# Glucose-fructose oxidoreductase domain-containing protein 2 (GFOD2), Homo sapiens

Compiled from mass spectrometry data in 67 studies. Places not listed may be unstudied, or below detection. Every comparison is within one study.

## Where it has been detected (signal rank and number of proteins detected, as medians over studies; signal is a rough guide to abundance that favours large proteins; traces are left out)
AGS cells [no. 1800 of 5200 (2 studies, 1700 to 2000)]
skin tumor [no. 3300 of 6500 (1 study)]
iPSC-derived dopaminergic neurons [no. 4000 of 8800 (1 study)]
pancreas [no. 3300 of 5400 (2 studies, 2800 to 3700)]
iPSC-derived neurons [no. 3700 of 6900 (3 studies, 3600 to 4000)]
U2OS cells [no. 4300 of 8700 (3 studies, 3800 to 6100)]
HCT116 cells [no. 4200 of 7700 (2 studies, 3100 to 5200)]
Mast97 cells [no. 4400 of 8700 (1 study)]
KCNR cells [no. 4500 of 8700 (1 study)]
MAST109 cells [no. 4500 of 8700 (1 study)]
iPSC-derived midbrain progenitor cells [no. 4000 of 6700 (1 study)]
SH-SY5Y cells [no. 4800 of 9000 (4 studies, 2200 to 6100)]
neurons [no. 3800 of 5800 (1 study)]
patient-derived tumoroids [no. 4100 of 6600 (1 study)]
pancreatic islets [no. 4200 of 6900 (1 study)]
synovial membrane [no. 4200 of 7000 (1 study)]
cultured breast cell line [no. 4200 of 6900 (1 study)]
TT cells [no. 4600 of 8100 (1 study)]
double-positive cells [no. 3800 of 5800 (1 study)]
cerebral organoids [no. 4000 of 6100 (1 study)]
endothelial colony forming cells [no. 4800 of 8300 (1 study)]
melanoma cells [no. 4600 of 7400 (1 study)]
blood outgrowth endothelial cells [no. 4900 of 8300 (1 study)]
iPSC-derived neural cells [no. 4900 of 8300 (1 study)]
A549 cells [no. 4800 of 8000 (2 studies, 4500 to 5000)]
prostate cancer organoids [no. 4500 of 7100 (1 study)]
lung endothelial cells [no. 5000 of 8500 (1 study)]
BT-474 cells [no. 4900 of 8000 (2 studies, 4000 to 5700)]
ovarian tumor [no. 5100 of 8900 (1 study)]
HEK293 cells [no. 5200 of 8700 (1 study)]
cardiac endothelial cells [no. 5200 of 8400 (1 study)]
HUVEC [no. 5200 of 8500 (1 study)]
iPSC-derived neuronal cells [no. 5000 of 7600 (1 study)]
organotypic epidermis [no. 4700 of 6700 (1 study)]
HEK293 Flp-In cells [no. 5300 of 8400 (1 study)]
liver endothelial cells [no. 5400 of 8400 (1 study)]
brain endothelial cells [no. 5400 of 8500 (1 study)]
kidney endothelial cells [no. 5400 of 8500 (1 study)]
induced neurons [no. 5500 of 8700 (2 studies, 5300 to 5700)]
MIA PaCa-2 cells [no. 5500 of 8600 (1 study)]
HT-29 cells [no. 5800 of 9400 (2 studies, 5300 to 6300)]
SU.86.86 cells [no. 5400 of 7900 (1 study)]
HEK293T cells [no. 6000 of 9800 (2 studies, 5700 to 6300)]
aortic endothelial cells [no. 5700 of 8600 (1 study)]
lymphoma cell lines [no. 6100 of 9100 (1 study)]
prostate cancer cells [no. 6500 of 9600 (1 study)]
LS180 cells [no. 6900 of 11000 (1 study)]
iPSC-derived cardiomyocytes [no. 7400 of 11000 (1 study)]

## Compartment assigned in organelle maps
cytosol, including cytoskeleton (UniProt gives secreted and extracellular space) [HCC827 cells, NCI-H322 cells, U251 cells]
cytosol (UniProt gives secreted and extracellular space) [NCI-H727 cells]

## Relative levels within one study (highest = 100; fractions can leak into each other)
HCC70 cells 100, HCC1187 cells 75, LCC2 cells 69, MCF7 cells 66, down to HCC1569 cells 46

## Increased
human Calu-3 cells | SARS-CoV-2 infection (24 h) vs mock | 1.5-fold (n=3)
brain microvessels isolated from post-mortem human cortex | development group (neonates and infants) vs children and adults | 2.3-fold (n=10)
human cerebral organoids derived from stem cells | day 43 vs day 0 of differentiation | 1.6-fold (n=4)
human cerebral organoids derived from stem cells | day 70 vs day 0 of differentiation | 2-fold (n=4)
human cerebral organoids derived from stem cells | day 120 vs day 0 of differentiation | 2-fold (n=4)
human HCC827 lung adenocarcinoma cells | gefitinib-resistant HCC827/GR vs parental HCC827 | 2.3-fold (n=3)
H9 human embryonic stem cells differentiating into induced neurons by NGN2 induction | day 12 vs day 0 of neuronal differentiation | 1.4-fold (n=2)
human iPSC-derived cells carrying doxycycline-inducible NGN2, cultured feeder-free | day 7 of neuronal induction vs undifferentiated iPSCs | 3.2-fold (n=3)
human iPSC-derived cells carrying doxycycline-inducible NGN2, cultured feeder-free | day 14 of neuronal induction vs undifferentiated iPSCs | 4-fold (n=3)
human KOLF2.1J iPSCs differentiated into neurons in culture | day 7 of neuronal differentiation vs undifferentiated iPSCs | 2.7-fold (n=5)
human KOLF2.1J iPSCs differentiated into neurons in culture | day 10 of neuronal differentiation vs undifferentiated iPSCs | 5.7-fold (n=5)
human KOLF2.1J iPSCs differentiated into neurons in culture | day 14 of neuronal differentiation vs undifferentiated iPSCs | 6-fold (n=5)
human KOLF2.1J iPSCs differentiated into neurons in culture | day 21 of neuronal differentiation vs undifferentiated iPSCs | 5.8-fold (n=5)
human KOLF2.1J iPSCs differentiated into neurons in culture | day 28 of neuronal differentiation vs undifferentiated iPSCs | 3.2-fold (n=5)
human PANC-1 pancreatic cancer cells | RMC-7977 (168 h) vs DMSO | 1.9-fold (n=3)
human ReNcell neural stem cells differentiated into neurons | day 18 vs day 0 of neuronal induction, 2D culture | 1.4-fold (n=2)
human SH-SY5Y neuroblastoma cells | differentiation for 10 days vs undifferentiated, wild type | 1.5-fold (n=3)

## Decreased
human HEK293T cells | chronic heat stress 39 °C for 1 day vs 37 °C, wild type | 5.3-fold (n=3)
human HEK293T cells | chronic heat stress 39 °C for 4 days vs 37 °C, wild type | 1.7-fold (n=3)
human HEK293T cells | chronic heat stress 39 °C for 4 days vs 37 °C, Hsp90α knockout | 4.2-fold (n=3)
human HEK293T cells | MARCHF6 knockout vs non-targeting control | 1.7-fold (n=3)
H9 human embryonic stem cells differentiating into induced neurons by NGN2 induction | day 2 vs day 0 of neuronal differentiation | 1.4-fold (n=2)
H9 human embryonic stem cells differentiating into induced neurons by NGN2 induction | day 4 vs day 0 of neuronal differentiation | 1.3-fold (n=2)
laser-microdissected cells from formalin-fixed prostate tissue of a patient with signet ring cell carcinoma | signet ring carcinoma cells vs non-cancerous epithelial cells | 2.2-fold (n=3)
human U251 glioblastoma cells under continuous temozolomide treatment | temozolomide for 6 days vs untreated | 1.5-fold (n=5)
chromatin fraction of human U2OS cells | H2O2 (60 min) vs untreated | 1.7-fold (n=4)

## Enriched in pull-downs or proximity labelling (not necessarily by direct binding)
streptavidin pull-downs from human HEK293 T-REx cells expressing BirA*-FLAG fusions, induced with tetracycline and treated with biotin | EPHA2-BirA*-FLAG BioID vs YFP-BirA*-FLAG control | quantified only in EPHA2 BioID (n=3)
anti-AAK1 immunoprecipitates from human hTERT RPE1 cells | anti-AAK1 IP from wild-type vs AAK1 knockout cells | quantified only in wild-type IP (n=4)

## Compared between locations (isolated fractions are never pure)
Homo sapiens CD4+ T cells | nucleus vs cytosol, resting cells | 1.9-fold lower (n=3)
Homo sapiens CD4+ T cells | membrane/organelle fraction vs cytosol, resting cells | 1.3-fold lower (n=3)
laser-microdissected epithelial cells from human fallopian tube lesions and high-grade serous carcinoma | FOXJ1-positive vs FOXJ1-negative epithelium | 1.7-fold higher (n=25)